psmA1 Phenol-soluble modulin alpha 1 peptide, Staphylococcus aureus

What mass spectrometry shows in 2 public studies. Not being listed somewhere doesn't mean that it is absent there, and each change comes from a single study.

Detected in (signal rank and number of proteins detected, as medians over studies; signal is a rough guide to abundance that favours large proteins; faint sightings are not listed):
• cultured cells  rank 1200 of 1900 (1 study)

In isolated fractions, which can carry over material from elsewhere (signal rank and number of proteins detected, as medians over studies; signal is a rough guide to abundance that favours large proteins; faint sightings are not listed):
• cultured cells, culture medium  rank 14 of 950 (2 studies, 9 to 20)

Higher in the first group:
• 6 h vs 3 h of growth, in cells of Staphylococcus aureus USA300 LAC grown in TSB: 29x (n=4)
• 16 h vs 3 h of growth, in cells of Staphylococcus aureus USA300 LAC grown in TSB: 25x (n=4)
• 6 h vs 3 h of growth, in secreted proteins from Staphylococcus aureus USA300 LAC cultures grown in TSB: 4.1x (n=4)
• 16 h vs 3 h of growth, in secreted proteins from Staphylococcus aureus USA300 LAC cultures grown in TSB: 3.5x (n=4)